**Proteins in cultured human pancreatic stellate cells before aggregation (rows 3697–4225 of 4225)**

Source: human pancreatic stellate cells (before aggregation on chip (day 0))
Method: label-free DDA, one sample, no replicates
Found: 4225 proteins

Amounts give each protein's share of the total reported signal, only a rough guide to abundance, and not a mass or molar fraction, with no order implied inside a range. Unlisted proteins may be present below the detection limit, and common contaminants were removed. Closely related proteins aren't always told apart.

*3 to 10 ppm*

| gene | name |
| --- | --- |
| A2ML1 | Alpha-2-macroglobulin-like protein 1 |
| ABAT | 4-aminobutyrate aminotransferase, mitochondrial |
| ABCB10 | ATP-binding cassette sub-family B member 10, mitochondrial |
| ABHD17B | Alpha/beta hydrolase domain-containing protein 17B |
| ACADS | Short-chain specific acyl-CoA dehydrogenase, mitochondrial |
| ACTR8 | Actin-related protein 8 |
| ADAM17 | Disintegrin and metalloproteinase domain-containing protein 17 |
| AFG2B | ATPase family gene 2 protein homolog B |
| AGO2 | Protein argonaute-2 |
| AKR1C2 | Aldo-keto reductase family 1 member C2 |
| APBB1 | Amyloid beta precursor protein binding family B member 1 |
| ARG1 | Arginase-1 |
| ARHGEF12 | Rho guanine nucleotide exchange factor 12 |
| ARID1A | AT-rich interactive domain-containing protein 1A |
| ARID3A | AT-rich interactive domain-containing protein 3A |
| ARMC10 | Armadillo repeat-containing protein 10 |
| ARMH3 | Armadillo-like helical domain-containing protein 3 |
| ARRB2 | Beta-arrestin-2 |
| ATE1 | Arginyl-tRNA--protein transferase 1 |
| ATP1A3 | Sodium/potassium-transporting ATPase subunit alpha-3 |
| AVL9 | Late secretory pathway protein AVL9 homolog |
| BAZ1A | Bromodomain adjacent to zinc finger domain protein 1A |
| BRD8 | Bromodomain-containing protein 8 |
| C17orf75 | Protein Njmu-R1 |
| C3orf38 | Uncharacterized protein C3orf38 |
| CA4 | Carbonic anhydrase 4 |
| CC2D1B | Coiled-coil and C2 domain-containing protein 1B |
| CD109 | CD109 antigen |
| CD2BP2 | CD2 antigen cytoplasmic tail-binding protein 2 |
| CD63 | CD63 antigen |
| CDC123 | Translation initiation factor eIF2 assembly protein |
| CDC42BPB | Serine/threonine-protein kinase MRCK beta |
| CDH1 | Cadherin-1 |
| CDK5RAP2 | CDK5 regulatory subunit-associated protein 2 |
| CDKN2AIP | CDKN2A-interacting protein |
| CEMIP2 | Cell surface hyaluronidase CEMIP2 |
| CENPM | Centromere protein M |
| CENPX | Centromere protein X |
| CEP250 | Centrosome-associated protein CEP250 |
| CHM | Rab proteins geranylgeranyltransferase component A 1 |
| CHURC1 | Protein Churchill |
| CIB1 | Calcium and integrin-binding protein 1 |
| CLN5 | Bis(monoacylglycero)phosphate synthase CLN5 |
| CNNM4 | Metal transporter CNNM4 |
| CNTRL | Centriolin |
| COG8 | Conserved oligomeric Golgi complex subunit 8 |
| COL12A1 | Collagen alpha-1(XII) chain |
| COMMD5 | COMM domain-containing protein 5 |
| CPQ | Carboxypeptidase Q |
| CRADD | Death domain-containing protein CRADD |
| CRLF3 | Cytokine receptor-like factor 3 |
| CRYL1 | Lambda-crystallin homolog |
| CSTF2T | Cleavage stimulation factor subunit 2 tau variant |
| CTDP1 | RNA polymerase II subunit A C-terminal domain phosphatase |
| CTNNAL1 | Alpha-catulin |
| CYHR1 | Cysteine and histidine-rich protein 1 |
| CYP1A1 | Cytochrome P450 1A1 |
| CYP2S1 | Cytochrome P450 2S1 |
| CYRIA | CYFIP-related Rac1 interactor A |
| DBT | Lipoamide acyltransferase component of branched-chain alpha-keto acid dehydrogenase complex, mitochondrial |
| DCAF13 | DDB1- and CUL4-associated factor 13 |
| DCP1A | mRNA-decapping enzyme 1A |
| DDX28 | Probable ATP-dependent RNA helicase DDX28 |
| DHX29 | ATP-dependent RNA helicase DHX29 |
| DLGAP5 | Disks large-associated protein 5 |
| DNAAF2 | Protein kintoun |
| DNM1 | Dynamin-1 |
| DOP1B | Protein DOP1B |
| DPH2 | 2-(3-amino-3-carboxypropyl)histidine synthase subunit 2 |
| DPP8 | Dipeptidyl peptidase 8 |
| DSN1 | Kinetochore-associated protein DSN1 homolog |
| ECM1 | Extracellular matrix protein 1 |
| EFL1 | Elongation factor-like GTPase 1 |
| EHBP1 | EH domain-binding protein 1 |
| EPB41L5 | Band 4.1-like protein 5 |
| EPM2AIP1 | EPM2A-interacting protein 1 |
| EPS8L1 | Epidermal growth factor receptor kinase substrate 8-like protein 1 |
| ESPL1 | Separin |
| EVPL | Envoplakin |
| EXOSC1 | Exosome complex component CSL4 |
| FARP1 | FERM, ARHGEF and pleckstrin domain-containing protein 1 |
| FASTKD5 | FAST kinase domain-containing protein 5, mitochondrial |
| FBLIM1 | Filamin-binding LIM protein 1 |
| FBXW11 | F-box/WD repeat-containing protein 11 |
| FNTB | Protein farnesyltransferase subunit beta |
| FPGT | Fucose-1-phosphate guanylyltransferase |
| FSD1 | Fibronectin type III and SPRY domain-containing protein 1 |
| GCC2 | GRIP and coiled-coil domain-containing protein 2 |
| GDA | Guanine deaminase |
| GDAP1 | Ganglioside-induced differentiation-associated protein 1 |
| GDE1 | Glycerophosphodiester phosphodiesterase 1 |
| GGA1 | ADP-ribosylation factor-binding protein GGA1 |
| GIT2 | ARF GTPase-activating protein GIT2 |
| GLIPR1 | Glioma pathogenesis-related protein 1 |
| GLIPR2 | Golgi-associated plant pathogenesis-related protein 1 |
| GLT8D1 | Glycosyltransferase 8 domain-containing protein 1 |
| GNB1L | Guanine nucleotide-binding protein subunit beta-like protein 1 |
| GOLGA4 | Golgin subfamily A member 4 |
| GOSR1 | Golgi SNAP receptor complex member 1 |
| GPAT4 | Glycerol-3-phosphate acyltransferase 4 |
| GPX4 | Phospholipid hydroperoxide glutathione peroxidase GPX4 |
| GSK3A | Glycogen synthase kinase-3 alpha |
| GSTT2B | Glutathione S-transferase theta-2B |
| HAUS5 | HAUS augmin-like complex subunit 5 |
| HDAC6 | Protein deacetylase HDAC6 |
| HDDC2 | 5'-deoxynucleotidase HDDC2 |
| HDHD3 | Haloacid dehalogenase-like hydrolase domain-containing protein 3 |
| HEATR5B | HEAT repeat-containing protein 5B |
| HEMK2 | Methyltransferase HEMK2 |
| HLTF | Helicase-like transcription factor |
| HNMT | Histamine N-methyltransferase |
| HSD17B7 | 3-keto-steroid reductase/17-beta-hydroxysteroid dehydrogenase 7 |
| HTRA1 | Serine protease HTRA1 |
| IK | Protein Red |
| INPP4A | Inositol polyphosphate-4-phosphatase type I A |
| INTS10 | Integrator complex subunit 10 |
| INTS5 | Integrator complex subunit 5 |
| ITFG1 | T-cell immunomodulatory protein |
| ITM2B | Integral membrane protein 2B |
| ITPK1 | Inositol-tetrakisphosphate 1-kinase |
| ITPR2 | Inositol 1,4,5-trisphosphate-gated calcium channel ITPR2 |
| KCTD12 | BTB/POZ domain-containing protein KCTD12 |
| KIAA0319L | Dyslexia-associated protein KIAA0319-like protein |
| KIF14 | Kinesin-like protein KIF14 |
| KIFAP3 | Kinesin-associated protein 3 |
| LIMCH1 | LIM and calponin homology domains-containing protein 1 |
| LPCAT2 | Lysophosphatidylcholine acyltransferase 2 |
| LYRM4 | LYR motif-containing protein 4 |
| MAL2 | Protein MAL2 |
| MAN1A2 | Mannosyl-oligosaccharide 1,2-alpha-mannosidase IB |
| MAN2B2 | Epididymis-specific alpha-mannosidase |
| MAPDA | N6-Methyl-AMP deaminase |
| MECP2 | Methyl-CpG-binding protein 2 |
| MED15 | Mediator of RNA polymerase II transcription subunit 15 |
| MED18 | Mediator of RNA polymerase II transcription subunit 18 |
| MEST | Mesoderm-specific transcript homolog protein |
| MICAL2 | [F-actin]-monooxygenase MICAL2 |
| MIPEP | Mitochondrial intermediate peptidase |
| MPC2 | Mitochondrial pyruvate carrier 2 |
| MPP1 | 55 kDa erythrocyte membrane protein |
| MRPL41 | Large ribosomal subunit protein mL41 |
| MRPL45 | Large ribosomal subunit protein mL45 |
| MRPS2 | Small ribosomal subunit protein uS2m |
| MRPS23 | Small ribosomal subunit protein mS23 |
| MRPS26 | Small ribosomal subunit protein mS26 |
| MRPS28 | Small ribosomal subunit protein bS1m |
| NADK2 | NAD kinase 2, mitochondrial |
| NCCRP1 | F-box only protein 50 |
| NDUFA8 | NADH dehydrogenase [ubiquinone] 1 alpha subcomplex subunit 8 |
| NDUFAF7 | Protein arginine methyltransferase NDUFAF7, mitochondrial |
| NEDD4L | E3 ubiquitin-protein ligase NEDD4-like |
| NFKBIA | NF-kappa-B inhibitor alpha |
| NMNAT1 | Nicotinamide/nicotinic acid mononucleotide adenylyltransferase 1 |
| NOP9 | Nucleolar protein 9 |
| OARD1 | ADP-ribose glycohydrolase OARD1 |
| OAS3 | 2'-5'-oligoadenylate synthase 3 |
| OCRL | Inositol polyphosphate 5-phosphatase OCRL |
| ORC3 | Origin recognition complex subunit 3 |
| ORC4 | Origin recognition complex subunit 4 |
| OSBPL2 | Oxysterol-binding protein-related protein 2 |
| PALM2AKAP2 | PALM2-AKAP2 fusion protein |
| PARP10 | Protein mono-ADP-ribosyltransferase PARP10 |
| PCIF1 | mRNA (2'-O-methyladenosine-N(6)-)-methyltransferase |
| PCSK1N | ProSAAS |
| PDCL | Phosducin-like protein |
| PDPK1 | 3-phosphoinositide-dependent protein kinase 1 |
| PEX13 | Peroxisomal membrane protein PEX13 |
| PEX3 | Peroxisomal biogenesis factor 3 |
| PGPEP1 | Pyroglutamyl-peptidase 1 |
| PIH1D1 | PIH1 domain-containing protein 1 |
| PIK3CB | Phosphatidylinositol 4,5-bisphosphate 3-kinase catalytic subunit beta isoform |
| PKP2 | Plakophilin-2 |
| PKP4 | Plakophilin-4 |
| PLD2 | Phospholipase D2 |
| PLEKHA2 | Pleckstrin homology domain-containing family A member 2 |
| PML | Protein PML |
| POLR2D | DNA-directed RNA polymerase II subunit RPB4 |
| PPP6R1 | Serine/threonine-protein phosphatase 6 regulatory subunit 1 |
| PSEN1 | Presenilin-1 |
| PTGR2 | Prostaglandin reductase 2 |
| RAB25 | Ras-related protein Rab-25 |
| RAB31 | Ras-related protein Rab-31 |
| RAB4B | Ras-related protein Rab-4B |
| RBM26 | RNA-binding protein 26 |
| RBM6 | RNA-binding protein 6 |
| RBPJ | Recombining binding protein suppressor of hairless |
| RDH13 | Retinol dehydrogenase 13 |
| RETREG3 | Reticulophagy regulator 3 |
| RFTN1 | Raftlin |
| RNF20 | E3 ubiquitin-protein ligase BRE1A |
| RRP7A | Ribosomal RNA-processing protein 7 homolog A |
| SCD5 | Stearoyl-CoA desaturase 5 |
| SCLY | Selenocysteine lyase |
| SCRN3 | Secernin-3 |
| SDAD1 | Protein SDA1 homolog |
| SDF2L1 | Stromal cell-derived factor 2-like protein 1 |
| SH3BGRL2 | SH3 domain-binding glutamic acid-rich-like protein 2 |
| SHOC2 | Leucine-rich repeat protein SHOC-2 |
| SLC26A2 | Sulfate transporter |
| SLC30A1 | Proton-coupled zinc antiporter SLC30A1 |
| SLC33A1 | Acetyl-coenzyme A transporter 1 |
| SLMAP | Sarcolemmal membrane-associated protein |
| SMG1 | Serine/threonine-protein kinase SMG1 |
| SNF8 | Vacuolar-sorting protein SNF8 |
| SQLE | Squalene monooxygenase |
| SRSF9 | Serine/arginine-rich splicing factor 9 |
| STARD4 | StAR-related lipid transfer protein 4 |
| STK11IP | Serine/threonine-protein kinase 11-interacting protein |
| STK39 | STE20/SPS1-related proline-alanine-rich protein kinase |
| SYDE1 | Rho GTPase-activating protein SYDE1 |
| SYNJ1 | Synaptojanin-1 |
| SYTL4 | Synaptotagmin-like protein 4 |
| TAF6 | Transcription initiation factor TFIID subunit 6 |
| TAF9B | Transcription initiation factor TFIID subunit 9B |
| TBC1D17 | TBC1 domain family member 17 |
| THADA | tRNA (32-2'-O)-methyltransferase regulator THADA |
| TMEM106B | Transmembrane protein 106B |
| TMEM201 | Transmembrane protein 201 |
| TONSL | Tonsoku-like protein |
| TOP3A | DNA topoisomerase 3-alpha |
| TRAPPC13 | Trafficking protein particle complex subunit 13 |
| TRIOBP | TRIO and F-actin-binding protein |
| TSC22D2 | TSC22 domain family protein 2 |
| TTL | Tubulin--tyrosine ligase |
| TUBB1 | Tubulin beta-1 chain |
| TXNL4B | Thioredoxin-like protein 4B |
| UACA | Uveal autoantigen with coiled-coil domains and ankyrin repeats |
| UBE2Q1 | Ubiquitin-conjugating enzyme E2 Q1 |
| UBE2R2 | Ubiquitin-conjugating enzyme E2 R2 |
| UBTD1 | Ubiquitin domain-containing protein 1 |
| UFSP2 | Ufm1-specific protease 2 |
| USP25 | Ubiquitin carboxyl-terminal hydrolase 25 |
| VPS16 | Vacuolar protein sorting-associated protein 16 homolog |
| VPS37A | Vacuolar protein sorting-associated protein 37A |
| VPS4A | Vacuolar protein sorting-associated protein 4A |
| VPS50 | Syndetin |
| WAPL | Wings apart-like protein homolog |
| WBP11 | WW domain-binding protein 11 |
| WDR7 | WD repeat-containing protein 7 |
| WTAP | Pre-mRNA-splicing regulator WTAP |
| XRCC4 | DNA repair protein XRCC4 |
| XXYLT1 | Xyloside xylosyltransferase 1 |
| YEATS4 | YEATS domain-containing protein 4 |
| ZC3H7B | Zinc finger CCCH domain-containing protein 7B |
| ZNF512 | Zinc finger protein 512 |
| ZYG11B | Protein zyg-11 homolog B |

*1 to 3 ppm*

| gene | description |
| --- | --- |
| ABCG2 | Broad substrate specificity ATP-binding cassette transporter ABCG2 |
| ABLIM1 | Actin-binding LIM protein 1 |
| AKAP7 | A-kinase anchor protein 7 isoforms alpha and beta |
| AKAP9 | A-kinase anchor protein 9 |
| ALG3 | Dol-P-Man:Man(5)GlcNAc(2)-PP-Dol alpha-1,3-mannosyltransferase |
| AMACR | Alpha-methylacyl-CoA racemase |
| ANKRD44 | Serine/threonine-protein phosphatase 6 regulatory ankyrin repeat subunit B |
| AP1G2 | AP-1 complex subunit gamma-like 2 |
| APOOL | MICOS complex subunit MIC27 |
| ARAF | Serine/threonine-protein kinase A-Raf |
| ARSB | Arylsulfatase B |
| ASAP3 | Arf-GAP with SH3 domain, ANK repeat and PH domain-containing protein 3 |
| ATG9A | Autophagy-related protein 9A |
| ATP2A3 | Sarcoplasmic/endoplasmic reticulum calcium ATPase 3 |
| ATP5IF1 | ATPase inhibitor, mitochondrial |
| ATP9A | Probable phospholipid-transporting ATPase IIA |
| AURKA | Aurora kinase A |
| B3GAT3 | Galactosylgalactosylxylosylprotein 3-beta-glucuronosyltransferase 3 |
| BET1L | BET1-like protein |
| BPTF | Nucleosome-remodeling factor subunit BPTF |
| C14orf119 | Uncharacterized protein C14orf119 |
| CAPN7 | Calpain-7 |
| CCNYL1 | Cyclin-Y-like protein 1 |
| CDAN1 | Codanin-1 |
| CDC45 | Cell division control protein 45 homolog |
| CDCP1 | CUB domain-containing protein 1 |
| CEACAM5 | Cell adhesion molecule CEACAM5 |
| CENPK | Centromere protein K |
| CHD1L | Chromodomain-helicase-DNA-binding protein 1-like |
| CHPT1 | Cholinephosphotransferase 1 |
| CKAP2L | Cytoskeleton-associated protein 2-like |
| CLASP2 | CLIP-associating protein 2 |
| COA3 | Cytochrome c oxidase assembly factor 3 homolog, mitochondrial |
| COG2 | Conserved oligomeric Golgi complex subunit 2 |
| COG6 | Conserved oligomeric Golgi complex subunit 6 |
| COL18A1 | Collagen alpha-1(XVIII) chain |
| COL1A1 | Collagen alpha-1(I) chain |
| CORO1A | Coronin-1A |
| CRMP1 | Dihydropyrimidinase-related protein 1 |
| CTH | Cystathionine gamma-lyase |
| CXADR | Coxsackievirus and adenovirus receptor |
| DDX31 | ATP-dependent DNA helicase DDX31 |
| DHRS7B | Dehydrogenase/reductase SDR family member 7B |
| DIAPH3 | Protein diaphanous homolog 3 |
| DICER1 | Endoribonuclease Dicer |
| DPH7 | Diphthine methyltransferase |
| DPP7 | Dipeptidyl peptidase 2 |
| EP400 | E1A-binding protein p400 |
| ERCC3 | General transcription and DNA repair factor IIH helicase/translocase subunit XPB |
| EXOG | Nuclease EXOG, mitochondrial |
| FAM169A | Soluble lamin-associated protein of 75 kDa |
| FAM8A1 | Protein FAM8A1 |
| FBP1 | Fructose-1,6-bisphosphatase 1 |
| FBXL12 | F-box/LRR-repeat protein 12 |
| FGD4 | FYVE, RhoGEF and PH domain-containing protein 4 |
| FIBP | Acidic fibroblast growth factor intracellular-binding protein |
| FKBP14 | Peptidyl-prolyl cis-trans isomerase FKBP14 |
| FNBP1L | Formin-binding protein 1-like |
| FRG1 | Protein FRG1 |
| FYCO1 | FYVE and coiled-coil domain-containing protein 1 |
| GALC | Galactocerebrosidase |
| GK | Glycerol kinase |
| GNAO1 | Guanine nucleotide-binding protein G(o) subunit alpha |
| GOLM2 | Protein GOLM2 |
| GOLPH3L | Golgi phosphoprotein 3-like |
| GPA33 | Cell surface A33 antigen |
| GPR180 | Integral membrane protein GPR180 |
| GRPEL2 | GrpE protein homolog 2, mitochondrial |
| GSTA1 | Glutathione S-transferase A1 |
| GSTA4 | Glutathione S-transferase A4 |
| HAUS2 | HAUS augmin-like complex subunit 2 |
| HAX1 | HCLS1-associated protein X-1 |
| HEATR5A | HEAT repeat-containing protein 5A |
| HGD | Homogentisate 1,2-dioxygenase |
| HID1 | Protein HID1 |
| HIGD1A | HIG1 domain family member 1A, mitochondrial |
| HMMR | Hyaluronan mediated motility receptor |
| HPS5 | BLOC-2 complex member HPS5 |
| HSPG2 | Basement membrane-specific heparan sulfate proteoglycan core protein |
| IDUA | Alpha-L-iduronidase |
| INTS2 | Integrator complex subunit 2 |
| KATNAL1 | Katanin p60 ATPase-containing subunit A-like 1 |
| KCTD10 | BTB/POZ domain-containing adapter for CUL3-mediated RhoA degradation protein 3 |
| KDELR2 | ER lumen protein-retaining receptor 2 |
| KIF15 | Kinesin-like protein KIF15 |
| KPTN | KICSTOR complex protein kaptin |
| LAGE3 | EKC/KEOPS complex subunit LAGE3 |
| LAMA5 | Laminin subunit alpha-5 |
| LIG4 | DNA ligase 4 |
| LLGL2 | LLGL scribble cell polarity complex component 2 |
| LRWD1 | Leucine-rich repeat and WD repeat-containing protein 1 |
| LUZP1 | Leucine zipper protein 1 |
| MAOB | Amine oxidase [flavin-containing] B |
| MAP2 | Microtubule-associated protein 2 |
| MED12 | Mediator of RNA polymerase II transcription subunit 12 |
| MED14 | Mediator of RNA polymerase II transcription subunit 14 |
| MED16 | Mediator of RNA polymerase II transcription subunit 16 |
| MED23 | Mediator of RNA polymerase II transcription subunit 23 |
| MED25 | Mediator of RNA polymerase II transcription subunit 25 |
| MEP1A | Meprin A subunit alpha |
| METTL26 | Methyltransferase-like 26 |
| MIF4GD | MIF4G domain-containing protein |
| MIX23 | Protein MIX23 |
| MMP24OS | Protein MMP24OS |
| MROH1 | Maestro heat-like repeat-containing protein family member 1 |
| MRPL46 | Large ribosomal subunit protein mL46 |
| MT-ND2 | NADH-ubiquinone oxidoreductase chain 2 |
| MTERF3 | Transcription termination factor 3, mitochondrial |
| MTHFS | 5-formyltetrahydrofolate cyclo-ligase |
| MTMR6 | Phosphatidylinositol-3,5-bisphosphate 3-phosphatase MTMR6 |
| MTSS2 | Protein MTSS 2 |
| NAA35 | N-alpha-acetyltransferase 35, NatC auxiliary subunit |
| NADSYN1 | Glutamine-dependent NAD(+) synthetase |
| NAXD | ATP-dependent (S)-NAD(P)H-hydrate dehydratase |
| NCS1 | Neuronal calcium sensor 1 |
| NDRG2 | Protein NDRG2 |
| NDUFB1 | NADH dehydrogenase [ubiquinone] 1 beta subcomplex subunit 1 |
| NEFM | Neurofilament medium polypeptide |
| NGLY1 | Peptide-N(4)-(N-acetyl-beta-glucosaminyl)asparagine amidase |
| NISCH | Nischarin |
| NR3C1 | Glucocorticoid receptor |
| NT5C3A | Cytosolic 5'-nucleotidase 3A |
| NT5DC2 | 5'-nucleotidase domain-containing protein 2 |
| NTAN1 | Protein N-terminal asparagine amidohydrolase |
| OBI1 | ORC ubiquitin ligase 1 |
| OGFOD2 | 2-oxoglutarate and iron-dependent oxygenase domain-containing protein 2 |
| ORC2 | Origin recognition complex subunit 2 |
| OTUD4 | OTU domain-containing protein 4 |
| OTUD6B | Deubiquitinase OTUD6B |
| PARD6B | Partitioning defective 6 homolog beta |
| PDCD2L | Programmed cell death protein 2-like |
| PDE3A | cGMP-inhibited 3',5'-cyclic phosphodiesterase 3A |
| PDGFRB | Platelet-derived growth factor receptor beta |
| PEG10 | Retrotransposon-derived protein PEG10 |
| PIK3C2A | Phosphatidylinositol 4-phosphate 3-kinase C2 domain-containing subunit alpha |
| PKN1 | Serine/threonine-protein kinase N1 |
| PLD1 | Phospholipase D1 |
| PLEKHG4 | Puratrophin-1 |
| PLXNA1 | Plexin-A1 |
| POLR3A | DNA-directed RNA polymerase III subunit RPC1 |
| PPP1R9B | Neurabin-2 |
| PPP2R3A | Serine/threonine-protein phosphatase 2A regulatory subunit B'' subunit alpha |
| PROM1 | Prominin-1 |
| PRPF38A | Pre-mRNA-splicing factor 38A |
| PRSS8 | Prostasin |
| PTPN6 | Tyrosine-protein phosphatase non-receptor type 6 |
| QSOX1 | Sulfhydryl oxidase 1 |
| RAB33B | Ras-related protein Rab-33B |
| RAB3D | Ras-related protein Rab-3D |
| RAB4A | Ras-related protein Rab-4A |
| RAB6B | Ras-related protein Rab-6B |
| RBKS | Ribokinase |
| RBP2 | Retinol-binding protein 2 |
| RDH10 | Retinol dehydrogenase 10 |
| RFK | Riboflavin kinase |
| RICTOR | Rapamycin-insensitive companion of mTOR |
| RMND5A | E3 ubiquitin-protein transferase RMND5A |
| RUFY2 | RUN and FYVE domain-containing protein 2 |
| S100A9 | Protein S100-A9 |
| SAC3D1 | SAC3 domain-containing protein 1 |
| SCFD2 | Sec1 family domain-containing protein 2 |
| SDC4 | Syndecan-4 |
| SDSL | Serine dehydratase-like |
| SEC11C | Signal peptidase complex catalytic subunit SEC11C |
| SEMA7A | Semaphorin-7A |
| SERPINB8 | Serpin B8 |
| SERPINE1 | Plasminogen activator inhibitor 1 |
| SHC1 | SHC-transforming protein 1 |
| SI | Sucrase-isomaltase, intestinal |
| SIAE | Sialate O-acetylesterase |
| SLC17A5 | Sialin |
| SLC27A2 | Long-chain fatty acid transport protein 2 |
| SLC27A4 | Long-chain fatty acid transport protein 4 |
| SLC29A2 | Equilibrative nucleoside transporter 2 |
| SLC37A4 | Glucose-6-phosphate exchanger SLC37A4 |
| SLC4A4 | Electrogenic sodium bicarbonate cotransporter 1 |
| SMARCAD1 | SWI/SNF-related matrix-associated actin-dependent regulator of chromatin subfamily A containing DEAD/H box 1 |
| SMN1 | Survival motor neuron protein |
| SMPDL3A | Cyclic GMP-AMP phosphodiesterase SMPDL3A |
| SNRPC | U1 small nuclear ribonucleoprotein C |
| SNX16 | Sorting nexin-16 |
| SPTB | Spectrin beta chain, erythrocytic |
| STAG1 | Cohesin subunit SA-1 |
| STRN4 | Striatin-4 |
| SULT1A4 | Sulfotransferase 1A4 |
| SULT1B1 | Sulfotransferase 1B1 |
| SUSD2 | Sushi domain-containing protein 2 |
| SUZ12 | Polycomb protein SUZ12 |
| SYNJ2 | Synaptojanin-2 |
| TBCEL | Tubulin-specific chaperone cofactor E-like protein |
| TIMM13 | Mitochondrial import inner membrane translocase subunit Tim13 |
| TLE1 | Transducin-like enhancer protein 1 |
| TMEM120A | Transmembrane protein 120A |
| TMEM209 | Transmembrane protein 209 |
| TMEM223 | Transmembrane protein 223 |
| TMUB2 | Transmembrane and ubiquitin-like domain-containing protein 2 |
| TOR2A | Torsin-2A |
| TRAPPC8 | Trafficking protein particle complex subunit 8 |
| TRIM11 | E3 ubiquitin-protein ligase TRIM11 |
| TRIP11 | Thyroid receptor-interacting protein 11 |
| TRMT13 | tRNA:m(4)X modification enzyme TRM13 homolog |
| TRMT1L | tRNA (guanine(27)-N(2))-dimethyltransferase |
| TSPAN14 | Tetraspanin-14 |
| TTC27 | Tetratricopeptide repeat protein 27 |
| TTC4 | Tetratricopeptide repeat protein 4 |
| TXNDC15 | Thioredoxin domain-containing protein 15 |
| UBAP1 | Ubiquitin-associated protein 1 |
| UBR1 | E3 ubiquitin-protein ligase UBR1 |
| UGT1A1 | UDP-glucuronosyltransferase 1A1 |
| URGCP | Up-regulator of cell proliferation |
| UXT | Protein UXT |
| VAMP8 | Vesicle-associated membrane protein 8 |
| VPS11 | Vacuolar protein sorting-associated protein 11 homolog |
| VRK1 | Serine/threonine-protein kinase VRK1 |
| WDSUB1 | WD repeat, SAM and U-box domain-containing protein 1 |
| WFS1 | Wolframin |
| WRNIP1 | ATPase WRNIP1 |
| YIF1B | Protein YIF1B |
| YJU2 | Splicing factor YJU2 |
| ZC3H18 | Zinc finger CCCH domain-containing protein 18 |
| ZMYM4 | Zinc finger MYM-type protein 4 |
| ZNF148 | Zinc finger protein 148 |
| ZNF451 | E3 SUMO-protein ligase ZNF451 |
| ZNF787 | Zinc finger protein 787 |
| ZNG1C | Zinc-regulated GTPase metalloprotein activator 1C |

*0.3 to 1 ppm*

| gene | name |
| --- | --- |
| ACAD8 | Isobutyryl-CoA dehydrogenase, mitochondrial |
| AGT | Angiotensinogen |
| AKR1C3 | Aldo-keto reductase family 1 member C3 |
| ALG2 | Alpha-1,3/1,6-mannosyltransferase ALG2 |
| ALG6 | Dolichyl pyrophosphate Man9GlcNAc2 alpha-1,3-glucosyltransferase |
| AMY1A | Alpha-amylase 1 |
| ARR3 | Arrestin-C |
| C2orf72 | Uncharacterized protein C2orf72 |
| C5orf24 | UPF0461 protein C5orf24 |
| CES2 | Cocaine esterase |
| CLDN18 | Claudin-18 |
| CLN6 | Ceroid-lipofuscinosis neuronal protein 6 |
| CMBL | Carboxymethylenebutenolidase homolog |
| CRYBG2 | Beta/gamma crystallin domain-containing protein 2 |
| DSG3 | Desmoglein-3 |
| ESRP1 | Epithelial splicing regulatory protein 1 |
| ESRP2 | Epithelial splicing regulatory protein 2 |
| FCSK | L-fucose kinase |
| GPC6 | Glypican-6 |
| HEPH | Hephaestin |
| HSPA6 | Heat shock 70 kDa protein 6 |
| KDELR1 | ER lumen protein-retaining receptor 1 |
| LCT | Lactase/phlorizin hydrolase |
| LSAMP | Limbic system-associated membrane protein |
| MRPL53 | Large ribosomal subunit protein mL53 |
| MSMO1 | Methylsterol monooxygenase 1 |
| MTMR2 | Phosphatidylinositol-3,5-bisphosphate 3-phosphatase MTMR2 |
| PADI2 | Protein-arginine deiminase type-2 |
| PARG | Poly(ADP-ribose) glycohydrolase |
| PHKB | Phosphorylase b kinase regulatory subunit beta |
| PIGR | Polymeric immunoglobulin receptor |
| PKP3 | Plakophilin-3 |
| PLA2G12B | Group XIIB secretory phospholipase A2-like protein |
| PLA2G2A | Phospholipase A2, membrane associated |
| PLBD1 | Phospholipase B-like 1 |
| PPIE | Peptidyl-prolyl cis-trans isomerase E |
| PPIL2 | RING-type E3 ubiquitin-protein ligase PPIL2 |
| PPP6R2 | Serine/threonine-protein phosphatase 6 regulatory subunit 2 |
| REPIN1 | DNA-binding protein REPIN1 |
| RLBP1 | Retinaldehyde-binding protein 1 |
| RNF170 | E3 ubiquitin-protein ligase RNF170 |
| SCYL3 | Protein-associating with the carboxyl-terminal domain of ezrin |
| SEC14L2 | SEC14-like protein 2 |
| SEPHS2 | Selenide, water dikinase 2 |
| SERPINA12 | Serpin A12 |
| SGTB | Small glutamine-rich tetratricopeptide repeat-containing protein beta |
| SIRT3 | NAD-dependent protein deacetylase sirtuin-3, mitochondrial |
| SLC1A3 | Excitatory amino acid transporter 1 |
| SPINT2 | Kunitz-type protease inhibitor 2 |
| TLCD1 | TLC domain-containing protein 1 |
| TMEM164 | Transmembrane protein 164 |
| TMEM263 | Transmembrane protein 263 |
| TRAF6 | TNF receptor-associated factor 6 |
| TSPAN3 | Tetraspanin-3 |
| UQCRB | Cytochrome b-c1 complex subunit 7 |
| VILL | Villin-like protein |

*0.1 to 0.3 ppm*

| gene name | name |
| --- | --- |
| FCGRT | IgG receptor FcRn large subunit p51 |
| USP34 | Ubiquitin carboxyl-terminal hydrolase 34 |